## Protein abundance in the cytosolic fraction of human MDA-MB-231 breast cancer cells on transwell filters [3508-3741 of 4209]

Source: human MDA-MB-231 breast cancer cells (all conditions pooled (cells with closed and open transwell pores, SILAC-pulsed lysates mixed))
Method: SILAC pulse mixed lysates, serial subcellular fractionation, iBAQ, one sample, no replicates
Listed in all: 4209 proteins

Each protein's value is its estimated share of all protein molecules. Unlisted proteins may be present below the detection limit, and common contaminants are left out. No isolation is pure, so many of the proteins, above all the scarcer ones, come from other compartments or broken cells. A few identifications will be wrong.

rank	gene_name	accession	abundance (ppm)	usual_location
3508	SMARCA1	P28370	1.4	nucleus and chromosome
3509	MBD2	Q9UBB5	1.4	nucleus and chromosome
3510	DIAPH2	O60879	1.4	cytoplasm and cytosol
3511	NFYC	Q13952	1.4	nucleus
3512	LTN1	O94822	1.4	cytoplasm and cytosol
3513	HECTD3	Q5T447	1.4	cytoplasm and perinuclear region
3514	IGF2	P01344	1.4	secreted
3515	PPP1R9B	Q96SB3	1.4	cytoplasm and cytoskeleton
3516	YJU2	Q9BW85	1.4	nucleus
3517	TANK	Q92844	1.4	cytoplasm
3518	XRCC1	P18887	1.4	nucleus and chromosome
3519	SYNJ2BP	P57105	1.3	mitochondrion
3520	SGPL1	O95470	1.3	endoplasmic reticulum
3521	EPHB2	P29323	1.3	cell membrane and cell projection
3522	WDR47	O94967	1.3	cytoplasm and cytoskeleton
3523	ATP2B4	P23634	1.3	cell membrane and cell projection
3524	GATAD2A	Q86YP4	1.3	nucleus and chromosome
3525	FKBP9	O95302	1.3	endoplasmic reticulum
3526	SPATS2	Q86XZ4	1.3	cytoplasm
3527	RNF25	Q96BH1	1.3	cytoplasm
3528	NDUFV2	P19404	1.3	mitochondrion
3529	UBR1	Q8IWV7	1.3	cytoplasm and cytosol
3530	ZGPAT	Q8N5A5	1.3	nucleus
3531	UBP1	Q9NZI7	1.3	nucleus
3532	KIF13A	Q9H1H9	1.3	cytoplasm and cytoskeleton
3533	GLG1	Q92896	1.3	Golgi and cytoplasm
3534	MRPL44	Q9H9J2	1.3	mitochondrion
3535	LMF2	Q9BU23	1.3	endoplasmic reticulum
3536	TERF2IP	Q9NYB0	1.3	nucleus and cytoplasm
3537	CTNNB1	P35222	1.3	cytoplasm and nucleus
3538	WRAP53	Q9BUR4	1.3	nucleus and cajal body
3539	GOLGA4	Q13439	1.3	cytoplasm and Golgi
3540	PLIN2	Q99541	1.3	membrane and lipid droplet
3541	UPF2	Q9HAU5	1.3	cytoplasm and perinuclear region
3542	CPNE2	Q96FN4	1.3	cytoplasm and nucleus
3543	COG7	P83436	1.3	Golgi
3544	SAP30BP	Q9UHR5	1.3	nucleus
3545	DHRS7	Q9Y394	1.3	endoplasmic reticulum
3546	ITSN1	Q15811	1.3	endomembrane system and synapse
3547	HDAC7	Q8WUI4	1.3	nucleus and cytoplasm
3548	KLC3	Q6P597	1.3	cytoplasm and cytoskeleton
3549	MRPS14	O60783	1.3	mitochondrion
3550	SYNRG	Q9UMZ2	1.3	cytoplasm and Golgi
3551	TNIP1	Q15025	1.3	cytoplasm and nucleus
3552	PTPN14	Q15678	1.3	cytoplasm and cytoskeleton
3553	IDH3G	P51553	1.3	mitochondrion
3554	GCC1	Q96CN9	1.3	cytoplasm and Golgi
3555	SPINDOC	Q9BUA3	1.2	nucleus and chromosome
3556	CUTC	Q9NTM9	1.2	cytoplasm and nucleus
3557	EVI5	O60447	1.2	nucleus and cytoplasm
3558	PALS1	Q8N3R9	1.2	Golgi and cell membrane
3559	ARHGEF4	E7EV07	1.2	
3560	TRIM33	H0Y612	1.2	
3561	NOC3L	Q8WTT2	1.2	nucleus and nucleolus
3562	FKBP8	Q14318	1.2	mitochondrion
3563	UBAP1	Q9NZ09	1.2	cytoplasm and cytosol
3564	MAGI1	Q96QZ7	1.2	cell junction and tight junction
3565	FAM76B	Q5HYJ3	1.2	nucleus
3566	EXOC6	Q8TAG9	1.2	cytoplasm and perinuclear region
3567	MRPL38	Q96DV4	1.2	mitochondrion
3568	ZC3H7B	Q9UGR2	1.2	nucleus
3569	POLR3C	Q9BUI4	1.2	nucleus
3570	MGLL	Q99685	1.2	cytoplasm and cytosol
3571	MCU	Q8NE86	1.2	mitochondrion
3572	ATF7IP	Q6VMQ6	1.2	nucleus
3573	PPP1R21	Q6ZMI0	1.2	early endosome
3574	PRPF38B	Q5VTL8	1.2	nucleus
3575	CASP10	Q92851	1.2	
3576	YTHDF1	Q9BYJ9	1.2	cytoplasm and p-body
3577	SORT1	Q99523	1.2	Golgi and endosome membrane
3578	GPAT4	Q86UL3	1.2	endoplasmic reticulum
3579	FLCN	Q8NFG4	1.2	lysosome and cytoplasm
3580	DOP1B	Q9Y3R5	1.2	early endosome membrane and Golgi
3581	SARS2	Q9NP81	1.2	mitochondrion
3582	DDX19A/DDX19B	Q9NUU7	1.2	cytoplasm and nucleus
3583	PCNT	O95613	1.2	cytoplasm and cytoskeleton
3584	MRC2	Q9UBG0	1.2	membrane
3585	SLC7A1	P30825	1.2	cell membrane
3586	RFT1	Q96AA3	1.2	endoplasmic reticulum
3587	CHP1	Q99653	1.2	nucleus and cytoplasm
3588	EVI2B	P34910	1.2	membrane
3589	MFSD6	Q6ZSS7	1.2	membrane
3590	ZFP91	Q96JP5	1.2	nucleus
3591	NAA40	Q86UY6	1.2	cytoplasm and nucleus
3592	ERLEC1	Q96DZ1	1.2	endoplasmic reticulum
3593	NUDT19	A8MXV4	1.2	peroxisome
3594	SNX33	Q8WV41	1.2	cytoplasm and cytosol
3595	TRIP11	Q15643	1.2	Golgi and cytoplasm
3596	STX2	P32856	1.2	membrane
3597	INPP4A	Q96PE3	1.2	early endosome membrane and recycling endosome membrane
3598	HDHD3	Q9BSH5	1.2	
3599	VPS35L	Q7Z3J2	1.2	membrane and endosome
3600	TRAPPC8	Q9Y2L5	1.2	Golgi
3601	CMAS	Q8NFW8	1.2	nucleus
3602	PFKFB3	Q16875	1.2	
3603	EPG5	Q9HCE0	1.2	cytoplasm and perinuclear region
3604	CPSF2	Q9P2I0	1.2	nucleus
3605	TMCO6	Q96DC7	1.2	membrane
3606	WDR18	Q9BV38	1.1	nucleus and nucleolus
3607	ORC4	O43929	1.1	nucleus
3608	DICER1	Q9UPY3	1.1	cytoplasm and perinuclear region
3609	MARK3	P27448	1.1	cell membrane and cell projection
3610	RBM47	A0AV96	1.1	nucleus and cytoplasm
3611	AFG2B	Q9BVQ7	1.1	cytoplasm and cytoskeleton
3612	PPIP5K2	O43314	1.1	cytoplasm and cytosol
3613	TSC1	Q92574	1.1	lysosome and cytoplasm
3614	DAB2	P98082	1.1	cytoplasm and cytoplasmic vesicle
3615	DAGLB	Q8NCG7	1.1	cell membrane
3616	SKA1	Q96BD8	1.1	cytoplasm and cytoskeleton
3617	LDLRAP1	Q5SW96	1.1	cytoplasm
3618	OPHN1	O60890	1.1	postsynapse and presynapse
3619	ARFGEF1	Q9Y6D6	1.1	cytoplasm and perinuclear region
3620	KANK2	Q63ZY3	1.1	cytoplasm and mitochondrion
3621	ARHGEF12	Q9NZN5	1.1	cytoplasm and membrane
3622	UBAC2	Q8NBM4	1.1	endoplasmic reticulum
3623	ALKBH4	Q9NXW9	1.1	cytoplasm and nucleus
3624	SAFB2	Q14151	1.1	cytoplasm and nucleus
3625	RPAP2	Q8IXW5	1.1	cytoplasm and nucleus
3626	PRPF38A	Q8NAV1	1.1	nucleus
3627	SEL1L	Q9UBV2	1.1	endoplasmic reticulum
3628	CCM2	Q9BSQ5	1.1	cytoplasm
3629	NECAP1	Q8NC96	1.1	cytoplasmic vesicle and clathrin-coated vesicle membrane
3630	ATAD1	Q8NBU5	1.1	mitochondrion and peroxisome
3631	CHERP	Q8IWX8	1.1	cytoplasm and perinuclear region
3632	VCPIP1	Q96JH7	1.1	nucleus and cytoplasm
3633	SDAD1	Q9NVU7	1.1	nucleus and nucleolus
3634	RHOF	Q9HBH0	1.1	cell membrane and cytoplasm
3635	SMCHD1	A6NHR9	1.1	chromosome
3636	C2CD5	Q86YS7	1.1	cytoplasmic vesicle membrane and cytoplasm
3637	KCTD5	Q9NXV2	1.1	cytoplasm and cytosol
3638	SLC37A4	O43826	1.1	endoplasmic reticulum
3639	PHKB	Q93100	1.1	cell membrane
3640	MRPS9	P82933	1.1	mitochondrion
3641	CPSF1	Q10570	1.1	nucleus and nucleoplasm
3642	MTX2	O75431	1.1	mitochondrion
3643	EXOC8	Q8IYI6	1.1	cytoplasm and perinuclear region
3644	HPS6	Q86YV9	1.1	microsome membrane and cytoplasm
3645	TSPAN6	O43657	1.1	membrane
3646	FUT8	Q9BYC5	1.1	Golgi
3647	RASA3	Q14644	1.1	cell membrane
3648	SLC25A22	Q9H936	1.1	mitochondrion
3649	DCAF10	Q5QP82	1.1	
3650	TMEM63A	O94886	1.1	lysosome and early endosome membrane
3651	PTCD3	Q96EY7	1.1	mitochondrion
3652	SOS1/SOS2	Q07889	1.1	
3653	ARMC8	Q8IUR7	1	nucleus and cytoplasm
3654	WARS2	Q9UGM6	1	mitochondrion
3655	NAGLU	P54802	1	lysosome
3656	RAF1	P04049	1	cytoplasm and cell membrane
3657	BMS1	Q14692	1	nucleus and nucleolus
3658	WTAP	Q15007	1	nucleus and nucleoplasm
3659	IRS2	Q9Y4H2	1	cytoplasm and cytosol
3660	DNAJB2	P25686	1	cytoplasm and nucleus
3661	TRMT2A	Q8IZ69	1	cytoplasm and cytosol
3662	LYN	P07948	1	cell membrane and nucleus
3663	LPIN1	Q14693	1	cytoplasm and cytosol
3664	SLC38A2	Q96QD8	1	cell membrane
3665	IRS1	P35568	1	cytoplasm and nucleus
3666	DAG1	Q14118	1	secreted and extracellular space
3667	ZNF787	Q6DD87	1	nucleus
3668	RNF20	Q5VTR2	1	nucleus
3669	DSG2	Q14126	1	cell membrane and cell junction
3670	AZI2	Q9H6S1	1	cytoplasm
3671	ORC5	O43913	1	nucleus and chromosome
3672	SAMD9	Q5K651	1	cytoplasm
3673	TAMM41	Q96BW9	1	mitochondrion
3674	KEAP1	Q14145	1	cytoplasm and nucleus
3675	NAA35	Q5VZE5	1	cytoplasm
3676	WDR13	Q9H1Z4	1	nucleus
3677	EPHB4/EPHB3	P54760	0.99	cell membrane
3678	SMARCA4	P51532	0.99	nucleus
3679	YPEL5	P62699	0.99	nucleus and cytoplasm
3680	DUS2	Q9NX74	0.98	cytoplasm and endoplasmic reticulum
3681	GCFC2	P16383	0.98	nucleus and nucleoplasm
3682	TTC12	Q9H892	0.98	cytoplasm
3683	RCCD1	A6NED2	0.98	chromosome
3684	UBFD1	O14562	0.98	
3685	ARFGAP2	Q8N6H7	0.97	cytoplasm and Golgi
3686	LAMC1	P11047	0.97	secreted and extracellular space
3687	ZNF800	Q2TB10	0.97	nucleus
3688	FOXK1	P85037	0.97	nucleus and cytoplasm
3689	SYNE1	Q8NF91	0.96	nucleus and cytoplasm
3690	SOWAHC	Q53LP3	0.96	
3691	FXN	Q16595	0.96	mitochondrion and cytoplasm
3692	OPLAH	O14841	0.96	cytoplasm and cytosol
3693	KIF21A	Q7Z4S6	0.96	cytoplasm and cytoskeleton
3694	COL3A1	P02461	0.95	secreted and extracellular space
3695	SLC12A4	Q9UP95	0.95	cell membrane
3696	BLOC1S4	Q9NUP1	0.95	cytoplasm
3697	PON2	Q15165	0.95	membrane
3698	ALG2	Q9H553	0.94	endoplasmic reticulum
3699	IPO8	O15397	0.94	cytoplasm and nucleus
3700	CDKAL1	Q5VV42	0.94	endoplasmic reticulum
3701	TAB2	Q9NYJ8	0.94	membrane and endosome membrane
3702	ANO6	Q4KMQ2	0.94	cell membrane
3703	METTL16	Q86W50	0.94	nucleus and cytoplasm
3704	ARHGAP21	Q5T5U3	0.94	Golgi and cell junction
3705	CHKA	P35790	0.93	cytoplasm and cytosol
3706	COMP	P49747	0.93	secreted and extracellular space
3707	RPS6KA5	O75582	0.93	nucleus and cytoplasm
3708	RCC1L	Q96I51	0.93	mitochondrion
3709	HDAC1	Q13547	0.93	nucleus
3710	MAPK7	Q13164	0.93	cytoplasm and nucleus
3711	KMT2A	Q03164	0.93	nucleus
3712	VPS18	Q9P253	0.93	late endosome membrane and lysosome
3713	GEMIN2	O14893	0.93	nucleus and gem
3714	TDRD7	Q8NHU6	0.93	cytoplasm
3715	GATAD2B	Q8WXI9	0.93	nucleus and chromosome
3716	SMTN	P53814	0.93	cytoplasm and cytoskeleton
3717	SMARCD2	Q92925	0.93	nucleus
3718	GUF1	Q8N442	0.92	mitochondrion
3719	CLGN	O14967	0.92	endoplasmic reticulum
3720	GTF2H2C/GTF2H2	Q6P1K8	0.92	nucleus
3721	GGA1	Q9UJY5	0.92	Golgi and endosome membrane
3722	RBSN	Q9H1K0	0.92	cell membrane and early endosome membrane
3723	ZNF598	Q86UK7	0.92	cytoplasm and cytosol
3724	TRIP12	Q14669	0.92	nucleus and nucleoplasm
3725	VEZT	Q9HBM0	0.92	cell membrane and cell projection
3726	MRPL21	Q7Z2W9	0.91	mitochondrion
3727	CYP1B1	Q16678	0.91	endoplasmic reticulum and microsome membrane
3728	WDR74	Q6RFH5	0.91	nucleus and nucleolus
3729	ZNF285	Q96NJ3	0.91	nucleus
3730	NDE1	Q9NXR1	0.91	cytoplasm and cytoskeleton
3731	DOCK6	Q96HP0	0.91	cytoplasm and perinuclear region
3732	MRPL37	Q9BZE1	0.9	mitochondrion
3733	BUD13	Q9BRD0	0.89	nucleus
3734	LNPK	Q9C0E8	0.89	endoplasmic reticulum
3735	TMEM192	Q8IY95	0.89	lysosome and late endosome
3736	EPB41L1	Q9H4G0	0.89	cytoplasm and cytoskeleton
3737	MBD3	O95983	0.89	nucleus and chromosome
3738	USP40	Q9NVE5	0.88	
3739	BRAP	Q7Z569	0.88	cytoplasm
3740	DNAJC3	Q13217	0.88	endoplasmic reticulum
3741	RAB31	Q13636	0.88	Golgi and early endosome